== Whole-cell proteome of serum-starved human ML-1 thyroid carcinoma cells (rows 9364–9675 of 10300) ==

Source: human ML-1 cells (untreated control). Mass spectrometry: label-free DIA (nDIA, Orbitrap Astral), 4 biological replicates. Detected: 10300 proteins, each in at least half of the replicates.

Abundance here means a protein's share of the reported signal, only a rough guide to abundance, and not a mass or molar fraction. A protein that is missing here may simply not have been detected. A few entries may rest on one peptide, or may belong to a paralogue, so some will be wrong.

SLITRK6 [Q9H5Y7] — 1.9 ppm
ENTPD5 [O75356] — 1.9 ppm
NETO1 [Q8TDF5] — 1.9 ppm
DIRAS1 [O95057] — 1.9 ppm
FAM199X [Q6PEV8] — 1.9 ppm
MFSD9 [Q8NBP5] — 1.9 ppm
SLC25A33 [Q9BSK2] — 1.9 ppm
PSEN2 [P49810] — 1.9 ppm
SPIRE2 [Q8WWL2] — 1.9 ppm
ID4 [P47928] — 1.9 ppm
PECAM1 [P16284] — 1.9 ppm
RNF26 [Q9BY78] — 1.9 ppm
TM2D2 [Q9BX73] — 1.8 ppm
CACNA1H [O95180] — 1.8 ppm
SEMA3E [O15041] — 1.8 ppm
THUMPD2 [Q9BTF0] — 1.8 ppm
ZBTB45 [Q96K62] — 1.8 ppm
ANKRD10 [Q9NXR5] — 1.8 ppm
ZBTB14 [O43829] — 1.8 ppm
NFATC2 [Q13469] — 1.8 ppm
EFNA1 [P20827] — 1.8 ppm
ZMYM5 [Q9UJ78] — 1.8 ppm
TXNDC16 [Q9P2K2] — 1.8 ppm
PKN3 [Q6P5Z2] — 1.8 ppm
MTLN [Q8NCU8] — 1.8 ppm
TTYH2 [Q9BSA4] — 1.8 ppm
ARHGEF35 [A5YM69] — 1.8 ppm
CALY [Q9NYX4] — 1.8 ppm
TUBA3E [Q6PEY2] — 1.8 ppm
BACE2 [Q9Y5Z0] — 1.8 ppm
SLC25A42 [Q86VD7] — 1.8 ppm
TRAF3 [Q13114] — 1.8 ppm
CHST7 [Q9NS84] — 1.8 ppm
PWWP2B [Q6NUJ5] — 1.8 ppm
ARV1 [Q9H2C2] — 1.8 ppm
RFX2 [P48378] — 1.8 ppm
RILPL2 [Q969X0] — 1.8 ppm
CENPO [Q9BU64] — 1.8 ppm
RGMB [Q6NW40] — 1.8 ppm
FMO4 [P31512] — 1.8 ppm
TCF4 [P15884] — 1.8 ppm
MTRF1L [Q9UGC7] — 1.8 ppm
TBX5 [Q99593] — 1.8 ppm
FER1L6 [Q2WGJ9] — 1.8 ppm
CDC42EP5 [Q6NZY7] — 1.8 ppm
KLHL24 [Q6TFL4] — 1.8 ppm
SEMA4F [O95754] — 1.8 ppm
SERTAD2 [Q14140] — 1.8 ppm
SH3TC1 [Q8TE82] — 1.8 ppm
ATP10D [Q9P241] — 1.8 ppm
ZNF32 [P17041] — 1.8 ppm
SETD6 [Q8TBK2] — 1.8 ppm
FAM117A [Q9C073] — 1.8 ppm
ZNF189 [O75820] — 1.8 ppm
SSBP4 [Q9BWG4] — 1.8 ppm
ATXN7L3 [Q14CW9] — 1.8 ppm
NLGN4Y [Q8NFZ3] — 1.8 ppm
SLC39A13 [Q96H72] — 1.8 ppm
PERP [Q96FX8] — 1.8 ppm
POLL [Q9UGP5] — 1.8 ppm
HASPIN [Q8TF76] — 1.8 ppm
ZNF280B [Q86YH2] — 1.8 ppm
ENTPD7 [Q9NQZ7] — 1.8 ppm
OLFML3 [Q9NRN5] — 1.8 ppm
PXDC1 [Q5TGL8] — 1.8 ppm
NIN [Q8N4C6] — 1.8 ppm
LRIG2 [O94898] — 1.8 ppm
HBEGF [Q99075] — 1.8 ppm
CES1P1 [Q9UKY3] — 1.8 ppm
SLC35G2 [Q8TBE7] — 1.8 ppm
RFFL [Q8WZ73] — 1.8 ppm
MTURN [Q8N3F0] — 1.8 ppm
NFE2L1 [Q14494] — 1.8 ppm
LSM11 [P83369] — 1.8 ppm
ADAT2 [Q7Z6V5] — 1.8 ppm
FAM193B [Q96PV7] — 1.8 ppm
ARNT2 [Q9HBZ2] — 1.8 ppm
TNFRSF11B [O00300] — 1.8 ppm
REPS2 [Q8NFH8] — 1.7 ppm
DMRT3 [Q9NQL9] — 1.7 ppm
CDKL1 [Q00532] — 1.7 ppm
CRY1 [Q16526] — 1.7 ppm
SIRT7 [Q9NRC8] — 1.7 ppm
FUT4 [P22083] — 1.7 ppm
CEP152 [O94986] — 1.7 ppm
CEP63 [Q96MT8] — 1.7 ppm
PARD3B [Q8TEW8] — 1.7 ppm
GPC5 [P78333] — 1.7 ppm
TSHZ3 [Q63HK5] — 1.7 ppm
EGR2 [P11161] — 1.7 ppm
TAF11 [Q15544] — 1.7 ppm
ABCA1 [O95477] — 1.7 ppm
DGKI [O75912] — 1.7 ppm
ZNF460 [Q14592] — 1.7 ppm
CEP68 [Q76N32] — 1.7 ppm
TLCD3A [Q8TBR7] — 1.7 ppm
ZBTB41 [Q5SVQ8] — 1.7 ppm
PABPC4L [P0CB38] — 1.7 ppm
RAB40C [Q96S21] — 1.7 ppm
ELL2 [O00472] — 1.7 ppm
ZDHHC16 [Q969W1] — 1.7 ppm
AMOTL1 [Q8IY63] — 1.7 ppm
B3GNTL1 [Q67FW5] — 1.7 ppm
B4GALT4 [O60513] — 1.7 ppm
SCLT1 [Q96NL6] — 1.7 ppm
ENPP2 [Q13822] — 1.7 ppm
SGCB [Q16585] — 1.7 ppm
MKNK2 [Q9HBH9] — 1.7 ppm
MINDY2 [Q8NBR6] — 1.7 ppm
PCBP4 [P57723] — 1.7 ppm
RNF141 [Q8WVD5] — 1.7 ppm
ABHD15 [Q6UXT9] — 1.7 ppm
IRF1 [P10914] — 1.7 ppm
ABCA3 [Q99758] — 1.7 ppm
CDC25B [P30305] — 1.7 ppm
TMEM53 [Q6P2H8] — 1.7 ppm
NPHP4 [O75161] — 1.7 ppm
RCBTB1 [Q8NDN9] — 1.7 ppm
ZNF865 [P0CJ78] — 1.7 ppm
WHAMM [Q8TF30] — 1.7 ppm
SLC44A5 [Q8NCS7] — 1.7 ppm
PDE10A [Q9Y233] — 1.7 ppm
SLC25A39 [Q9BZJ4] — 1.7 ppm
RADX [Q6NSI4] — 1.7 ppm
KLHL15 [Q96M94] — 1.7 ppm
TSNARE1 [Q96NA8] — 1.7 ppm
TRANK1 [O15050] — 1.7 ppm
NANOS1 [Q8WY41] — 1.7 ppm
RNF167 [Q9H6Y7] — 1.7 ppm
ZNF317 [Q96PQ6] — 1.7 ppm
PLA2G6 [O60733] — 1.7 ppm
AREL1 [O15033] — 1.7 ppm
NDFIP2 [Q9NV92] — 1.7 ppm
ZNF276 [Q8N554] — 1.7 ppm
PLEKHN1 [Q494U1] — 1.7 ppm
MICA [Q29983] — 1.7 ppm
CCDC85A [Q96PX6] — 1.7 ppm
FBXO44 [Q9H4M3] — 1.7 ppm
CETN3 [O15182] — 1.7 ppm
GALNT5 [Q7Z7M9] — 1.7 ppm
RNFT2 [Q96EX2] — 1.7 ppm
TOGARAM1 [Q9Y4F4] — 1.7 ppm
DPH7 [Q9BTV6] — 1.7 ppm
PRSS8 [Q16651] — 1.7 ppm
OR52K2 [Q8NGK3] — 1.7 ppm
NETO2 [Q8NC67] — 1.7 ppm
PIAS4 [Q8N2W9] — 1.7 ppm
ADAMTS1 [Q9UHI8] — 1.7 ppm
SLX4 [Q8IY92] — 1.7 ppm
JRKL [Q9Y4A0] — 1.7 ppm
ITPKA [P23677] — 1.7 ppm
RHOQ [P17081] — 1.7 ppm
FUZ [Q9BT04] — 1.7 ppm
DUSP9 [Q99956] — 1.6 ppm
ZNF146 [Q15072] — 1.6 ppm
ICAM5 [Q9UMF0] — 1.6 ppm
TP73 [O15350] — 1.6 ppm
CSDC2 [Q9Y534] — 1.6 ppm
ZNF568 [Q3ZCX4] — 1.6 ppm
CSNK1G2 [P78368] — 1.6 ppm
LMO4 [P61968] — 1.6 ppm
NXPE3 [Q969Y0] — 1.6 ppm
TRAK2 [O60296] — 1.6 ppm
SLC19A2 [O60779] — 1.6 ppm
EIF4E3 [Q8N5X7] — 1.6 ppm
ZNF14 [P17017] — 1.6 ppm
NIPAL3 [Q6P499] — 1.6 ppm
UNKL [Q9H9P5] — 1.6 ppm
ZNF595 [Q8IYB9] — 1.6 ppm
ZNF358 [Q9NW07] — 1.6 ppm
RFXANK [O14593] — 1.6 ppm
COL1A2 [P08123] — 1.6 ppm
DUSP6 [Q16828] — 1.6 ppm
C2orf74 [A8MZ97] — 1.6 ppm
LSM10 [Q969L4] — 1.6 ppm
RASSF2 [P50749] — 1.6 ppm
INAVA [Q3KP66] — 1.6 ppm
PCDH18 [Q9HCL0] — 1.6 ppm
BEND7 [Q8N7W2] — 1.6 ppm
MREG [Q8N565] — 1.6 ppm
FBXO32 [Q969P5] — 1.6 ppm
ZDHHC21 [Q8IVQ6] — 1.6 ppm
PROSER1 [Q86XN7] — 1.6 ppm
ATF7IP2 [Q5U623] — 1.6 ppm
IFNAR1 [P17181] — 1.6 ppm
LURAP1L [Q8IV03] — 1.6 ppm
ZNF829 [Q3KNS6] — 1.6 ppm
SSX1 [Q16384] — 1.6 ppm
ANAPC13 [Q9BS18] — 1.6 ppm
DLG4 [P78352] — 1.6 ppm
WTIP [A6NIX2] — 1.6 ppm
DLG2 [Q15700] — 1.6 ppm
CDKL5 [O76039] — 1.6 ppm
SPRY1 [O43609] — 1.6 ppm
MKRN3 [Q13064] — 1.6 ppm
ZNF2 [Q9BSG1] — 1.6 ppm
SARG [Q9BW04] — 1.6 ppm
ABHD18 [Q0P651] — 1.6 ppm
ZNF12 [P17014] — 1.6 ppm
KLF10 [Q13118] — 1.6 ppm
ARL4A [P40617] — 1.6 ppm
CLDN23 [Q96B33] — 1.6 ppm
GXYLT2 [A0PJZ3] — 1.6 ppm
ZNF627 [Q7L945] — 1.6 ppm
PLPP5 [Q8NEB5] — 1.6 ppm
CCDC184 [Q52MB2] — 1.6 ppm
HECA [Q9UBI9] — 1.6 ppm
TCHP [Q9BT92] — 1.6 ppm
LRRC45 [Q96CN5] — 1.6 ppm
HNRNPA1L2 [Q32P51] — 1.6 ppm
CPLANE1 [Q9H799] — 1.6 ppm
GRIK2 [Q13002] — 1.6 ppm
BFAR [Q9NZS9] — 1.6 ppm
SPATA2L [Q8IUW3] — 1.6 ppm
CEP164 [Q9UPV0] — 1.6 ppm
SSX2IP [Q9Y2D8] — 1.6 ppm
MRAS [O14807] — 1.6 ppm
MAST4 [O15021] — 1.5 ppm
ZSCAN21 [Q9Y5A6] — 1.5 ppm
PSRC1 [Q6PGN9] — 1.5 ppm
RNF135 [Q8IUD6] — 1.5 ppm
RFX7 [Q2KHR2] — 1.5 ppm
TNFRSF21 [O75509] — 1.5 ppm
SH2B2 [O14492] — 1.5 ppm
HHAT [Q5VTY9] — 1.5 ppm
DIXDC1 [Q155Q3] — 1.5 ppm
ZNF385B [Q569K4] — 1.5 ppm
CCDC28B [Q9BUN5] — 1.5 ppm
ESCO1 [Q5FWF5] — 1.5 ppm
PLPPR2 [Q96GM1] — 1.5 ppm
TFDP3 [Q5H9I0] — 1.5 ppm
MPO [P05164] — 1.5 ppm
TMEM59L [Q9UK28] — 1.5 ppm
ZNF669 [Q96BR6] — 1.5 ppm
CBARP [Q8N350] — 1.5 ppm
RNF146 [Q9NTX7] — 1.5 ppm
SALL3 [Q9BXA9] — 1.5 ppm
ELAC1 [Q9H777] — 1.5 ppm
ELOVL4 [Q9GZR5] — 1.5 ppm
REX1BD [Q96EN9] — 1.5 ppm
FLG2 [Q5D862] — 1.5 ppm
RYBP [Q8N488] — 1.5 ppm
SGO2 [Q562F6] — 1.5 ppm
TMEM120B [A0PK00] — 1.5 ppm
SLC25A38 [Q96DW6] — 1.5 ppm
RARRES2 [Q99969] — 1.5 ppm
ABCA7 [Q8IZY2] — 1.5 ppm
PLEKHH2 [Q8IVE3] — 1.5 ppm
ZBTB38 [Q8NAP3] — 1.5 ppm
RALGDS [Q12967] — 1.5 ppm
RPUSD1 [Q9UJJ7] — 1.5 ppm
TRIM62 [Q9BVG3] — 1.5 ppm
N4BP2L2 [Q92802] — 1.5 ppm
TULP4 [Q9NRJ4] — 1.5 ppm
NFKBIL1 [Q9UBC1] — 1.5 ppm
ZSWIM1 [Q9BR11] — 1.5 ppm
SGK3 [Q96BR1] — 1.5 ppm
TICAM1 [Q8IUC6] — 1.5 ppm
CCSER2 [Q9H7U1] — 1.5 ppm
DNAJC6 [O75061] — 1.5 ppm
TPCN2 [Q8NHX9] — 1.5 ppm
GCNT2 [Q8N0V5] — 1.5 ppm
WFDC2 [Q14508] — 1.5 ppm
DONSON [Q9NYP3] — 1.5 ppm
TSPAN18 [Q96SJ8] — 1.5 ppm
INTU [Q9ULD6] — 1.5 ppm
SYT12 [Q8IV01] — 1.5 ppm
ZKSCAN2 [Q63HK3] — 1.5 ppm
FBXL2 [Q9UKC9] — 1.5 ppm
LRRC24 [Q50LG9] — 1.5 ppm
GP2 [P55259] — 1.5 ppm
SH2B3 [Q9UQQ2] — 1.5 ppm
NAPB [Q9H115] — 1.4 ppm
TMEM134 [Q9H6X4] — 1.4 ppm
PRDM15 [P57071] — 1.4 ppm
RCAN3 [Q9UKA8] — 1.4 ppm
CRAMP1 [Q96RY5] — 1.4 ppm
AMOT [Q4VCS5] — 1.4 ppm
ZSCAN29 [Q8IWY8] — 1.4 ppm
FAM111B [Q6SJ93] — 1.4 ppm
PTPDC1 [A2A3K4] — 1.4 ppm
OTX1 [P32242] — 1.4 ppm
TRIM58 [Q8NG06] — 1.4 ppm
ZNF623 [O75123] — 1.4 ppm
TRIM39 [Q9HCM9] — 1.4 ppm
HYKK [A2RU49] — 1.4 ppm
TRMT44 [Q8IYL2] — 1.4 ppm
FRMD4A [Q9P2Q2] — 1.4 ppm
HEXIM2 [Q96MH2] — 1.4 ppm
LCORL [Q8N3X6] — 1.4 ppm
S1PR5 [Q9H228] — 1.4 ppm
ARSJ [Q5FYB0] — 1.4 ppm
KHDRBS2 [Q5VWX1] — 1.4 ppm
HELQ [Q8TDG4] — 1.4 ppm
SKIL [P12757] — 1.4 ppm
MAGEB1 [P43366] — 1.4 ppm
HOXC4 [P09017] — 1.4 ppm
ZKSCAN4 [Q969J2] — 1.4 ppm
OTUB2 [Q96DC9] — 1.4 ppm
HOXC9 [P31274] — 1.4 ppm
ZNF264 [O43296] — 1.4 ppm
RAB40B [Q12829] — 1.4 ppm
NPHP1 [O15259] — 1.4 ppm
NRG1 [Q02297] — 1.4 ppm
CES3 [Q6UWW8] — 1.4 ppm
RBM20 [Q5T481] — 1.4 ppm
SHC3 [Q92529] — 1.4 ppm
HMGN3 [Q15651] — 1.4 ppm
COA5 [Q86WW8] — 1.4 ppm
EEIG2 [Q5T8I3] — 1.4 ppm
ZNF268 [Q14587] — 1.4 ppm
ZC3H10 [Q96K80] — 1.4 ppm